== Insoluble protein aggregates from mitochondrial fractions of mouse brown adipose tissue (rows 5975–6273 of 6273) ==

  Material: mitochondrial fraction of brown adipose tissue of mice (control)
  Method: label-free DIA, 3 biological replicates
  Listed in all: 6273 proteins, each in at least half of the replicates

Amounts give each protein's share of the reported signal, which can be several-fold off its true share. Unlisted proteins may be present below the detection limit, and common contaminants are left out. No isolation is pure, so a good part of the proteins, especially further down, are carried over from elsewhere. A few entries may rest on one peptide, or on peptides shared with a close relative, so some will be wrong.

Neuron navigator 2 (Nav2): 3.1 ppm; HEAT repeat-containing protein 6 (Heatr6): 3.1 ppm; C-type lectin domain family 4, member a3 (Clec4a3): 3.1 ppm; Anthrax toxin receptor 2 (Antxr2): 3.1 ppm, usual location: membrane; Neurofilament heavy polypeptide (Nefh): 3.1 ppm, usual location: cytoplasm and cytoskeleton; ATPase family gene 2 protein homolog B (Afg2b): 3.1 ppm, usual location: cytoplasm and cytoskeleton; Serine/threonine-protein kinase 17B (Stk17b): 3.1 ppm, usual location: nucleus and cell membrane; Hexokinase-3 (Hk3): 3.1 ppm; MARCKS-related protein (Marcksl1): 3.1 ppm, usual location: cytoplasm and cytoskeleton; Neuronal-specific septin-3 (Septin3): 3.1 ppm, usual location: cytoplasm and cytoskeleton; Putative divalent cation/proton antiporter TMEM165 (Tmem165): 3.1 ppm, usual location: Golgi; Acyl-coenzyme A thioesterase 6 (Acot6): 3.1 ppm, usual location: peroxisome; Inhibitor of nuclear factor kappa-B kinase subunit alpha (Chuk): 3.1 ppm, usual location: cytoplasm and nucleus; Xyloside xylosyltransferase 1 (Xxylt1): 3.1 ppm, usual location: endoplasmic reticulum; tRNA (guanine(27)-N(2))-dimethyltransferase (Trmt1l): 3.1 ppm, usual location: nucleus and nucleolus; Coagulation factor VII (F7): 3.1 ppm, usual location: secreted; Inactive C-alpha-formylglycine-generating enzyme 2 (Sumf2): 3 ppm, usual location: endoplasmic reticulum; Tyrosine-protein kinase Fes/Fps (Fes): 3 ppm, usual location: cytoplasm and cytosol; Ectonucleoside triphosphate diphosphohydrolase 7 (Entpd7): 3 ppm, usual location: cytoplasmic vesicle membrane; Phosphatidate phosphatase LPIN3 (Lpin3): 3 ppm, usual location: nucleus; Coiled-coil domain-containing protein 43 (Ccdc43): 3 ppm; Delta-1-pyrroline-5-carboxylate synthase (Aldh18a1): 3 ppm, usual location: mitochondrion; Ubiquitin carboxyl-terminal hydrolase MINDY-3 (Mindy3): 3 ppm, usual location: nucleus; Mothers against decapentaplegic homolog 5 (Smad5): 3 ppm, usual location: cytoplasm and nucleus; Mediator of RNA polymerase II transcription subunit 24 (Med24): 3 ppm, usual location: nucleus; Transcobalamin-2 (Tcn2): 3 ppm, usual location: secreted; Serine/threonine-protein kinase WNK2 (Wnk2): 3 ppm, usual location: cytoplasm and cell membrane; N-acetylgalactosamine-6-sulfatase (Galns): 3 ppm, usual location: lysosome; Ubiquitin carboxyl-terminal hydrolase 33 (Usp33): 3 ppm, usual location: cytoplasm and perinuclear region; Integrator complex subunit 10 (Ints10): 3 ppm.
Fibulin-1 (Fbln1): 3 ppm, usual location: secreted and extracellular space; ORM1-like protein 1 (Ormdl1/Ormdl2): 3 ppm, usual location: endoplasmic reticulum; Ran-binding protein 6 (Ranbp6): 3 ppm, usual location: cytoplasm and nucleus; RILP-like protein 1 (Rilpl1): 3 ppm, usual location: cytoplasm and cytosol; Ribosome biogenesis protein BRX1 homolog (Brix1): 3 ppm, usual location: nucleus and nucleolus; Secreted frizzled-related protein 5 (Sfrp5): 3 ppm, usual location: secreted; Exosome complex component RRP4 (Exosc2): 3 ppm, usual location: cytoplasm and nucleus; Serine/threonine-protein kinase SIK3 (Sik3): 3 ppm, usual location: cytoplasm; Multiple inositol polyphosphate phosphatase 1 (Minpp1): 3 ppm, usual location: endoplasmic reticulum and secreted; BTB/POZ domain-containing protein KCTD2 (Kctd2): 2.9 ppm; Protein YIPF5 (Yipf5): 2.9 ppm, usual location: Golgi and cytoplasmic vesicle; SEC14 domain and spectrin repeat-containing protein 1 (Sestd1): 2.9 ppm; Embigin (Emb): 2.9 ppm, usual location: cell membrane and synapse; Ubiquitin-related modifier 1 (Urm1): 2.9 ppm, usual location: cytoplasm; Probable ATP-dependent RNA helicase DDX49 (Ddx49): 2.9 ppm, usual location: nucleus and nucleolus; ER lumen protein-retaining receptor 1 (Kdelr1): 2.9 ppm, usual location: Golgi and cytoplasmic vesicle; DNA-directed RNA polymerase subunit (Polr3a): 2.9 ppm; Interferon, alpha-inducible protein 27 (Ifi27): 2.9 ppm; Tetratricopeptide repeat protein 7A (Ttc7a): 2.9 ppm, usual location: cytoplasm and cell membrane; ATPase PAAT (Paat): 2.9 ppm, usual location: cytoplasm and mitochondrion; Transformation/transcription domain-associated protein (Trrap): 2.9 ppm; Asc-type amino acid transporter 1 (Slc7a10): 2.8 ppm, usual location: cell membrane; Host cell factor 2 (Hcfc2): 2.8 ppm, usual location: cytoplasm and nucleus; Ubiquitin carboxyl-terminal hydrolase isozyme L1 (Uchl1): 2.8 ppm, usual location: cytoplasm and endoplasmic reticulum; KN motif and ankyrin repeat domains 1 (Kank1): 2.8 ppm, usual location: cytoplasm and cell cortex; Nuclear receptor coactivator 5 (Ncoa5): 2.8 ppm, usual location: nucleus; Probable E3 ubiquitin-protein ligase DTX2 (Dtx2): 2.8 ppm, usual location: cytoplasm and nucleus; Pleckstrin homology domain-containing family F member 2 (Plekhf2): 2.8 ppm, usual location: early endosome membrane and endoplasmic reticulum; Protein TANC2 (Tanc2): 2.8 ppm, usual location: cell projection and dendritic spine; Tyrosine-protein kinase Fyn (Fyn): 2.8 ppm, usual location: cytoplasm and nucleus.
Prenylcysteine oxidase 1-like (Pcyox1l): 2.8 ppm, usual location: secreted; Diacylglycerol kinase alpha (Dgka): 2.8 ppm, usual location: cytoplasm and cytosol; Disks large homolog 3 (Dlg3): 2.8 ppm; Homeobox protein Hox-A5 (Hoxa5): 2.8 ppm, usual location: nucleus; N-alpha-acetyltransferase 38, NatC auxiliary subunit (Naa38): 2.8 ppm, usual location: cytoplasm and nucleus; Proto-oncogene FRAT1 (Frat1/Frat2): 2.7 ppm, usual location: cytoplasm; SH3 domain and tetratricopeptide repeats 1 (Sh3tc1): 2.7 ppm; C3a anaphylatoxin chemotactic receptor (C3ar1): 2.7 ppm, usual location: cell membrane; C-type lectin domain family 4, member a1 (Clec4a1): 2.7 ppm; Pleckstrin (Plek): 2.7 ppm; Slit homolog 2 protein (Slit2): 2.7 ppm, usual location: secreted; Ankyrin-3 (Ank3): 2.7 ppm, usual location: cytoplasm and cytoskeleton; E3 ubiquitin-protein ligase UBR1 (Ubr1): 2.7 ppm, usual location: cytoplasm and cytosol; Neuromodulin (Gap43): 2.7 ppm, usual location: cell membrane and cell projection; Alpha-1-acid glycoprotein 1 (Orm1): 2.7 ppm, usual location: secreted; Equilibrative nucleoside transporter 3 (Slc29a3): 2.7 ppm, usual location: lysosome and late endosome membrane; Chromatin target of PRMT1 protein (Chtop): 2.7 ppm, usual location: nucleus and nucleolus; Dedicator of cytokinesis protein 2 (Dock2): 2.7 ppm, usual location: endomembrane system and cytoplasm; Phospholipid-transporting ATPase IH (Atp11a): 2.7 ppm, usual location: cell membrane and early endosome; Angiotensinogen (Agt): 2.7 ppm, usual location: secreted; High mobility group nucleosome-binding domain-containing protein 5 (Hmgn5): 2.7 ppm, usual location: nucleus; Rho guanine nucleotide exchange factor 25 (Arhgef25): 2.7 ppm, usual location: cytoplasm and myofibril; Inactive phospholipase C-like protein 1 (Plcl1): 2.6 ppm, usual location: cytoplasm; UBX domain-containing protein 8 (Ubxn8): 2.6 ppm, usual location: endoplasmic reticulum; Mesoderm-specific transcript protein (Mest): 2.6 ppm, usual location: endoplasmic reticulum; Tyrosine-protein kinase HCK (Hck): 2.6 ppm, usual location: cytoplasmic vesicle and secretory vesicle; Autotaxin (Enpp2): 2.6 ppm, usual location: secreted; Insulin-like growth factor-binding protein 7 (Igfbp7): 2.6 ppm, usual location: secreted; RelA-associated inhibitor (Ppp1r13l): 2.6 ppm, usual location: cytoplasm and nucleus; Anthrax toxin receptor 1 (Antxr1): 2.6 ppm, usual location: cell membrane and cell projection.
Rho-related GTP-binding protein RhoJ (Rhoj): 2.6 ppm, usual location: cell membrane; E3 ubiquitin-protein ligase RING1 (Ring1/Rnf2): 2.6 ppm, usual location: nucleus; Protein unc-13 homolog D (Unc13d): 2.6 ppm, usual location: cytoplasm and membrane; Chromodomain-helicase-DNA-binding protein 2 (Chd2): 2.6 ppm, usual location: nucleus; Glucoside xylosyltransferase 1 (Gxylt1): 2.6 ppm, usual location: membrane; Bis(5'-adenosyl)-triphosphatase (Fhit): 2.6 ppm, usual location: cytoplasm and nucleus; BLOC-2 complex member HPS6 (Hps6): 2.6 ppm, usual location: microsome membrane and cytoplasm; Major urinary protein 2 (Mup2): 2.6 ppm, usual location: secreted; RNA-binding protein 28 (Rbm28): 2.6 ppm, usual location: nucleus and nucleolus; Dual serine/threonine and tyrosine protein kinase (Dstyk): 2.6 ppm, usual location: cytoplasm and cell membrane; Replication factor C subunit 1 (Rfc1): 2.6 ppm, usual location: nucleus; Protein WWC2 (Wwc2): 2.5 ppm, usual location: cytoplasm and cytosol; Putative monooxygenase p33MONOX (P33monox): 2.5 ppm, usual location: cytoplasm; EPM2A-interacting protein 1 (Epm2aip1): 2.5 ppm, usual location: endoplasmic reticulum; Guanylate-binding protein 3 (Gbp3): 2.5 ppm, usual location: cytoplasm and perinuclear region; F-box/LRR-repeat protein 15 (Fbxl15): 2.5 ppm, usual location: cytoplasm; Nurim (Nrm): 2.5 ppm, usual location: nucleus; Protein YIF1A (Yif1a): 2.5 ppm, usual location: endoplasmic reticulum and Golgi; Type II inositol 3,4-bisphosphate 4-phosphatase (Inpp4b): 2.5 ppm; UDP-N-acetylhexosamine pyrophosphorylase (Uap1): 2.5 ppm, usual location: cytoplasm and cytosol; Versican core protein (Vcan): 2.5 ppm, usual location: secreted and extracellular space; SLAM family member 5 (Cd84): 2.5 ppm, usual location: cell membrane; Complement component C8 gamma chain (C8g): 2.4 ppm, usual location: secreted and target cell membrane; Peptide-methionine (R)-S-oxide reductase (Msrb3): 2.4 ppm; Nuclear receptor ROR-gamma (Rorc): 2.4 ppm, usual location: nucleus; ERO1-like protein beta (Ero1b): 2.4 ppm, usual location: endoplasmic reticulum; DNA-directed RNA polymerase II subunit RPB3 (Polr2c): 2.4 ppm, usual location: nucleus; Cytosolic phospholipase A2 (Pla2g4a): 2.4 ppm, usual location: cytoplasm and Golgi; Anaphase-promoting complex subunit 5 (Anapc5): 2.4 ppm, usual location: nucleus and cytoplasm; Protein MTSS 2 (Mtss2): 2.4 ppm, usual location: cytoplasm and cell projection.
Phosducin-like protein 3 (Pdcl3): 2.4 ppm, usual location: cytoplasm and perinuclear region; Retinoblastoma-binding protein 5 (Rbbp5): 2.4 ppm, usual location: nucleus; Insulin-like growth factor-binding protein complex acid labile subunit (Igfals): 2.4 ppm, usual location: secreted and extracellular space; Activity-dependent neuroprotector homeobox protein (Adnp): 2.4 ppm, usual location: nucleus and chromosome; Protein phosphatase 1H (Ppm1h): 2.4 ppm, usual location: nucleus and cytoplasm; Probable ATP-dependent RNA helicase DHX40 (Dhx40): 2.4 ppm; F-box/WD repeat-containing protein 8 (Fbxw8): 2.4 ppm, usual location: cytoplasm and perinuclear region; Coatomer subunit zeta-2 (Copz2): 2.4 ppm, usual location: cytoplasm and cytosol; Complement component C6 (C6): 2.4 ppm, usual location: secreted and target cell membrane; 2-5A-dependent ribonuclease (Rnasel): 2.4 ppm, usual location: cytoplasm and mitochondrion; Atlastin-1 (Atl1): 2.4 ppm, usual location: endoplasmic reticulum and Golgi; Neurogenic locus notch homolog protein 1 (Notch1): 2.3 ppm, usual location: cell membrane and late endosome membrane; Grancalcin (Gca): 2.3 ppm, usual location: cytoplasm and cytoplasmic granule membrane; Fibrillin-2 (Fbn2): 2.3 ppm, usual location: secreted and extracellular space; Palmitoyltransferase ZDHHC3 (Zdhhc3): 2.3 ppm, usual location: Golgi; GAS2-like protein 1 (Gas2l1): 2.3 ppm, usual location: cytoplasm and cytoskeleton; Ubiquitin carboxyl-terminal hydrolase 30 (Usp30): 2.3 ppm, usual location: mitochondrion; Leukocyte receptor cluster member 1 homolog (Leng1): 2.3 ppm; Alpha/beta hydrolase domain-containing protein 17A (Abhd17a): 2.3 ppm, usual location: cell membrane and endosome membrane; Sedoheptulokinase (Shpk): 2.3 ppm, usual location: cytoplasm; Baculoviral IAP repeat-containing protein 2 (Birc2): 2.3 ppm, usual location: cytoplasm and nucleus; Arylsulfatase K (Arsk): 2.3 ppm, usual location: secreted and lysosome; Envoplakin (Evpl): 2.3 ppm, usual location: cell junction and desmosome; NEDD8-activating enzyme E1 regulatory subunit (Nae1): 2.3 ppm, usual location: cell membrane; Sodium/potassium-transporting ATPase subunit beta-2 (Atp1b2): 2.3 ppm, usual location: cell membrane; Ig heavy chain V region 6.96 (P18528): 2.3 ppm; Limbic system-associated membrane protein (Lsamp): 2.3 ppm, usual location: cell membrane; HCLS1-binding protein 3 (Hs1bp3): 2.2 ppm; Ubiquitin thioesterase otulin (Otulin): 2.2 ppm, usual location: cytoplasm; CDK5 regulatory subunit-associated protein 2 (Cdk5rap2): 2.2 ppm, usual location: cytoplasm and cytoskeleton.
Transcriptional regulator ATRX (Atrx): 2.2 ppm, usual location: nucleus and chromosome; F-box DNA helicase 1 (Fbh1): 2.2 ppm, usual location: nucleus and chromosome; Armadillo-like helical domain-containing protein 3 (Armh3): 2.2 ppm, usual location: Golgi and cytoplasm; Protocadherin-12 (Pcdh12): 2.2 ppm, usual location: cell membrane and cell junction; Tumor necrosis factor receptor superfamily member 14 (Tnfrsf14): 2.2 ppm; Sorting nexin-16 (Snx16): 2.2 ppm, usual location: early endosome membrane and late endosome membrane; Transmembrane protein C16orf54 homolog (Q8C708): 2.2 ppm, usual location: membrane; Mediator of RNA polymerase II transcription subunit 12 (Med12): 2.2 ppm, usual location: nucleus; L-xylulose reductase (Dcxr): 2.2 ppm, usual location: membrane and apical cell membrane; Huntingtin-interacting protein K (Hypk): 2.1 ppm, usual location: nucleus and cytoplasm; DNA polymerase delta subunit 2 (Pold2): 2.1 ppm, usual location: nucleus; Complement component C8 alpha chain (C8a): 2.1 ppm, usual location: secreted and target cell membrane; WD repeat-containing protein 64 (Wdr64): 2.1 ppm; Ankyrin repeat domain-containing protein 9 (Ankrd9): 2.1 ppm, usual location: cytoplasmic vesicle and cytoplasm; Zinc finger CCCH domain-containing protein 18 (Zc3h18): 2.1 ppm, usual location: nucleus; tRNA (cytosine(72)-C(5))-methyltransferase NSUN6 (Nsun6): 2.1 ppm, usual location: cytoplasm; Reversion-inducing cysteine-rich protein with Kazal motifs (Reck): 2.1 ppm, usual location: cell membrane; Transmembrane channel-like protein 6 (Tmc6): 2.1 ppm, usual location: endoplasmic reticulum; CD180 antigen (Cd180): 2 ppm, usual location: cell membrane; cAMP-regulated phosphoprotein 19 (Arpp19): 2 ppm, usual location: cytoplasm; Replication factor C subunit 3 (Rfc3): 2 ppm, usual location: nucleus; Short transient receptor potential channel 4-associated protein (Trpc4ap): 2 ppm, usual location: cytoplasm and perinuclear region; Sorting nexin-30 (Snx30): 2 ppm, usual location: early endosome membrane; Palmitoyltransferase ZDHHC17 (Zdhhc17): 2 ppm, usual location: Golgi and cytoplasmic vesicle membrane; E3 ubiquitin-protein ligase TRAF7 (Traf7): 2 ppm, usual location: cytoplasmic vesicle and cytoplasm; Pantothenate kinase 3 (Pank3): 2 ppm, usual location: cytoplasm; Mannose-6-phosphate isomerase (Mpi): 2 ppm, usual location: cytoplasm; GDP-Man:Man(3)GlcNAc(2)-PP-Dol alpha-1,2-mannosyltransferase (Alg11): 2 ppm, usual location: endoplasmic reticulum; Trimeric intracellular cation channel type A (Tmem38a): 2 ppm, usual location: sarcoplasmic reticulum membrane and nucleus; Cytochrome c oxidase subunit 8A, mitochondrial (Cox8a): 2 ppm, usual location: mitochondrion.
Major urinary protein 18 (Mup18/Mup6/Mup11): 2 ppm, usual location: secreted; Vascular endothelial growth factor receptor 1 (Flt1): 2 ppm, usual location: cell membrane and endosome; Enkurin (Enkur): 2 ppm, usual location: cytoplasm and cytoskeleton; Stathmin (Stmn1): 2 ppm, usual location: cytoplasm and cytoskeleton; Proline-serine-threonine phosphatase-interacting protein 2 (Pstpip2): 2 ppm, usual location: cytoplasm and membrane; Apolipoprotein L 6 (Apol6): 1.9 ppm; Protein dpy-30 homolog (Dpy30): 1.9 ppm, usual location: nucleus and Golgi; BolA-like protein 2 (Bola2): 1.9 ppm, usual location: cytoplasm and nucleus; Carboxylic ester hydrolase (Ces1b): 1.9 ppm; Pleiotropic regulator 1 (Plrg1): 1.9 ppm, usual location: nucleus; Nuclear receptor-interacting protein 2 (Nrip2): 1.9 ppm, usual location: nucleus; Apolipoprotein C-II (Apoc2): 1.9 ppm, usual location: secreted; Histone H2AX (H2ax): 1.9 ppm, usual location: nucleus and chromosome; Protein lifeguard 3 (Tmbim1): 1.9 ppm, usual location: membrane and lysosome; Synaptosomal-associated protein 25 (Snap25): 1.9 ppm, usual location: cytoplasm and perinuclear region; Neural proliferation differentiation and control protein 1 (Npdc1): 1.9 ppm, usual location: membrane; Galectin-related protein (Lgalsl): 1.9 ppm; Tumor necrosis factor ligand superfamily member 12 (Tnfsf12): 1.9 ppm, usual location: cell membrane and secreted; Gigaxonin (Gan): 1.9 ppm, usual location: cytoplasm and cytoskeleton; Thioredoxin domain-containing protein 16 (Txndc16): 1.9 ppm, usual location: secreted and endoplasmic reticulum; Tumor necrosis factor receptor superfamily member 5 (Cd40): 1.9 ppm, usual location: cell membrane and secreted; Plexin-A2 (Plxna2): 1.9 ppm, usual location: cell membrane; Predicted gene, 55359 (Gm55359): 1.9 ppm; HAUS augmin-like complex subunit 2 (Haus2): 1.9 ppm, usual location: cytoplasm and cytoskeleton; Parathymosin (Ptms): 1.9 ppm; Steroid receptor RNA activator 1 (Sra1): 1.9 ppm, usual location: nucleus and cytoplasm; RIKEN cDNA 2410002F23 gene (2410002F23Rik): 1.8 ppm; Actin nucleation-promoting factor WAS (Was): 1.8 ppm, usual location: cytoplasm and cytoskeleton; Extracellular sulfatase Sulf-2 (Sulf2): 1.8 ppm, usual location: endoplasmic reticulum and Golgi; Platelet-activating factor receptor (Ptafr): 1.8 ppm, usual location: cell membrane.
Integrator complex subunit 4 (Ints4): 1.8 ppm, usual location: nucleus and cytoplasm; Voltage-gated hydrogen channel 1 (Hvcn1): 1.8 ppm, usual location: cell membrane and apical cell membrane; Integrator complex subunit 9 (Ints9): 1.8 ppm, usual location: nucleus and cytoplasm; Testin (Tes): 1.8 ppm, usual location: cytoplasm and cell junction; Cytochrome P450, family 2, subfamily t, polypeptide 4 (Cyp2t4): 1.8 ppm; Fibroblast growth factor 1 (Fgf1): 1.7 ppm, usual location: secreted and cytoplasm; LIM domain-containing protein 2 (Limd2): 1.7 ppm, usual location: cytoplasm and nucleus; Phosphopentomutase (Pgm2): 1.7 ppm, usual location: cytoplasm and cytosol; Reticulon-4 receptor-like 2 (Rtn4rl2): 1.7 ppm, usual location: cell membrane and membrane raft; E3 ubiquitin-protein ligase MARCHF6 (Marchf6): 1.7 ppm, usual location: endoplasmic reticulum; E3 ubiquitin-protein ligase ARIH2 (Arih2): 1.6 ppm, usual location: nucleus and cytoplasm; Fractalkine (Cx3cl1): 1.6 ppm, usual location: cell membrane and secreted; Cysteine protease ATG4C (Atg4c): 1.6 ppm, usual location: cytoplasm; Tumor necrosis factor alpha-induced protein 2 (Tnfaip2): 1.6 ppm; Protein phosphatase inhibitor 2 (Ppp1r2): 1.6 ppm; Vomeronasal 2, receptor 67 (Vmn2r67): 1.6 ppm; Macrophage scavenger receptor types I and II (Msr1): 1.6 ppm, usual location: membrane; Pirin (Pir): 1.6 ppm, usual location: nucleus and cytoplasm; H/ACA ribonucleoprotein complex non-core subunit NAF1 (Naf1): 1.6 ppm, usual location: cytoplasm and nucleus; Bifunctional 3'-5' exonuclease/ATP-dependent helicase WRN (Wrn): 1.6 ppm, usual location: nucleus and nucleolus; Carbonic anhydrase 13 (Ca13): 1.5 ppm; Rho guanine nucleotide exchange factor TIAM1 (Tiam1): 1.5 ppm, usual location: cell junction and cell membrane; Replication protein A 32 kDa subunit (Rpa2): 1.5 ppm, usual location: nucleus and pml body; Sugar transporter SWEET1 (Slc50a1): 1.5 ppm, usual location: Golgi and cell membrane; Potassium voltage-gated channel subfamily A member 1 (Kcna1/Kcna3/Kcna2/…): 1.5 ppm, usual location: cell membrane and cell projection; Urokinase plasminogen activator surface receptor (Plaur): 1.5 ppm, usual location: cell membrane and secreted; Mis18-binding protein 1 (Mis18bp1): 1.5 ppm, usual location: nucleus and chromosome; Ubiquitin carboxyl-terminal hydrolase 46 (Usp46): 1.5 ppm, usual location: cytoplasm; Laminin subunit gamma-3 (Lamc3): 1.5 ppm, usual location: secreted and extracellular space; Follistatin-related protein 1 (Fstl1): 1.5 ppm, usual location: secreted.
D-aminoacyl-tRNA deacylase 2 (Dtd2): 1.4 ppm, usual location: cytoplasm; Glycerophosphocholine phosphodiesterase GPCPD1 (Gpcpd1): 1.4 ppm, usual location: cytoplasm and cytosol; Pre-mRNA-splicing factor 38A (Prpf38a): 1.4 ppm, usual location: nucleus; Probable rRNA-processing protein EBP2 (Ebna1bp2): 1.4 ppm, usual location: nucleus and nucleolus; Nectin-1 (Nectin1): 1.4 ppm, usual location: cell membrane and cell junction; Dol-P-Man:Man(5)GlcNAc(2)-PP-Dol alpha-1,3-mannosyltransferase (Alg3): 1.4 ppm, usual location: endoplasmic reticulum; Ubiquitin-conjugating enzyme E2 G1 (Ube2g1): 1.4 ppm; Macrophage-expressed gene 1 protein (Mpeg1): 1.4 ppm, usual location: cytoplasmic vesicle membrane and cytoplasmic vesicle; Multimerin-2 (Mmrn2): 1.4 ppm, usual location: secreted and extracellular space; Melanoregulin (Mreg): 1.4 ppm, usual location: apical cell membrane and melanosome membrane; Angiopoietin-like protein 8 (Angptl8): 1.4 ppm, usual location: secreted; Sacsin (Sacs): 1.4 ppm, usual location: cytoplasm; Very long chain fatty acid elongase 1 (Elovl1): 1.3 ppm, usual location: endoplasmic reticulum; PHD finger protein 11 (Phf11): 1.3 ppm, usual location: nucleus; Selenocysteine lyase (Scly): 1.3 ppm, usual location: cytoplasm and cytosol; cDNA sequence AF366264 (AF366264): 1.3 ppm; Bone morphogenetic protein 1 (Bmp1): 1.3 ppm, usual location: Golgi and secreted; Protein tyrosine phosphatase type IVA 3 (Ptp4a3): 1.3 ppm, usual location: cell membrane and early endosome; Family with sequence similarity 124, member A (Fam124a): 1.3 ppm; Transforming acidic coiled-coil-containing protein 2 (Tacc2): 1.3 ppm, usual location: cytoplasm and nucleus; Neuralized-like protein 4 (Neurl4): 1.2 ppm, usual location: cytoplasm and cytoskeleton; Lambda-crystallin homolog (Cryl1): 1.2 ppm, usual location: cytoplasm; Mitogen-activated protein kinase kinase kinase 1 (Map3k1): 1.2 ppm; T-complex protein 1 subunit zeta-2 (Cct6b): 1.2 ppm, usual location: cytoplasm; Inositol polyphosphate 5-phosphatase K (Inpp5k): 1.2 ppm, usual location: endoplasmic reticulum and cytoplasm; Non-specific serine/threonine protein kinase (Pak1): 1.2 ppm; Protein AAR2 homolog (Aar2): 1.2 ppm; Prolyl 3-hydroxylase 3 (P3h3): 1.2 ppm, usual location: endoplasmic reticulum; Erythroid differentiation-related factor 1 (Edrf1): 1.1 ppm, usual location: nucleus; Metallothionein-2 (Mt2): 1.1 ppm.
TLC domain-containing protein 1 (Tlcd1): 1.1 ppm, usual location: cell membrane; DENN domain-containing protein 4B (Dennd4b): 1.1 ppm, usual location: Golgi; Serine/threonine-protein kinase ULK2 (Ulk2): 1 ppm, usual location: cytoplasmic vesicle membrane; Cytoplasmic FMR1-interacting protein 2 (Cyfip2): 1 ppm, usual location: cytoplasm and nucleus; Immunoglobulin heavy variable 2-5 (Ighv2-5): 1 ppm; Sterol O-acyltransferase 1 (Soat1): 0.97 ppm, usual location: endoplasmic reticulum; Nucleoporin NDC1 (Ndc1): 0.91 ppm, usual location: nucleus and nuclear pore complex; Mitochondrial nucleoid-associated protein 1 (Mtnap1): 0.91 ppm, usual location: mitochondrion; Centriole and centriolar satellite protein OFD1 (Ofd1): 0.91 ppm, usual location: cytoplasm and cytoskeleton; ER membrane protein complex subunit 9 (Emc9): 0.89 ppm, usual location: endoplasmic reticulum; Transmembrane protein 176B (Tmem176b): 0.89 ppm, usual location: nucleus; Segment polarity protein dishevelled homolog DVL-3 (Dvl3): 0.88 ppm, usual location: cytoplasm; Cdc42 effector protein 3 (Cdc42ep3): 0.85 ppm, usual location: endomembrane system and cytoplasm; Sodium-independent sulfate anion transporter (Slc26a11): 0.8 ppm, usual location: cell membrane and lysosome; LYR motif-containing protein 2 (Lyrm2): 0.79 ppm, usual location: mitochondrion; Solute carrier family 35 member E1 (Slc35e1): 0.67 ppm, usual location: membrane; Filamin-binding LIM protein 1 (Fblim1): 0.65 ppm, usual location: cell junction and focal adhesion; ATP synthase subunit gamma (Atp5c1): 0.62 ppm; Protein KTI12 homolog (Kti12): 0.62 ppm; Catenin delta-2 (Ctnnd2/Pkp4): 0.61 ppm, usual location: nucleus and cell junction; Chemerin-like receptor 1 (Cmklr1): 0.5 ppm, usual location: cell membrane; Protein TEX261 (Tex261): 0.47 ppm, usual location: membrane; Ribokinase (Rbks): 0.45 ppm, usual location: cytoplasm and nucleus; Metalloproteinase inhibitor 2 (Timp2): 0.38 ppm, usual location: secreted; Protein DOP1A (Dop1a): 0.37 ppm, usual location: Golgi; Complement C1q tumor necrosis factor-related protein 1 (C1qtnf1): 0.35 ppm, usual location: secreted; Transferrin receptor protein 2 (Tfr2): 0.28 ppm, usual location: cell membrane and cytoplasm; Coiled-coil-helix-coiled-coil-helix domain-containing protein 5 (Chchd5): 0.27 ppm, usual location: mitochondrion; Metallothionein-1 (Mt1): 0.17 ppm.